Drosophila melanogaster Rop Protein ROP

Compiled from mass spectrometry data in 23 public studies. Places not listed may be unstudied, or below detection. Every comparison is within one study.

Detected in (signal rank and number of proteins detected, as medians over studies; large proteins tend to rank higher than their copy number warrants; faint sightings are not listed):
head — rank 120 of 4600 (4 studies, 78 to 270)
S2R+ cells — rank 300 of 4200 (1 study)
whole body — rank 750 of 3100 (3 studies, 710 to 970)
midgut — rank 550 of 1400 (3 studies, 390 to 790)
S2 cells (Drosophila melanogaster with Cricket paralysis virus) — rank 690 of 1400 (1 study)
prepupa — rank 1500 of 6900 (1 study)
S2 cells — rank 690 of 1400 (1 study)
testis — rank 1500 of 5700 (1 study)
flight muscle — rank 950 of 2200 (1 study)
larva — rank 1500 of 5100 (2 studies, 1200 to 1700)
female reproductive tract — rank 910 of 1700 (1 study)
preblastoderm embryo extract — rank 1600 of 2500 (1 study)

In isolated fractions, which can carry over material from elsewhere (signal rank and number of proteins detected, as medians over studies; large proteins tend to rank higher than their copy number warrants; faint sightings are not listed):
brain, mitochondria — rank 39 of 2000 (1 study)
S2 cells, lipid droplets — rank 220 of 4100 (1 study)
L2-4 cells, soluble nuclear extract — rank 250 of 3800 (1 study)
L2-4 cells, chromatin — rank 320 of 3400 (1 study)
L2-4 cells, cytoplasm — rank 510 of 3300 (1 study)
L2-4 cells, membranes — rank 650 of 3900 (1 study)
L2-4 cells, final pellet — rank 610 of 3300 (1 study)
Kc167 cells, nucleus — rank 740 of 3600 (1 study)

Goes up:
dissected guts of adult female Drosophila melanogaster | P. entomophila infection (16 h) vs uninfected | 1.8-fold (n=5)

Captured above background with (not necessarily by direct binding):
oligo-dT polyA+ RNA pull-downs from Drosophila S2 cells | formaldehyde crosslinked vs non-crosslinked | 6.3-fold (n=3)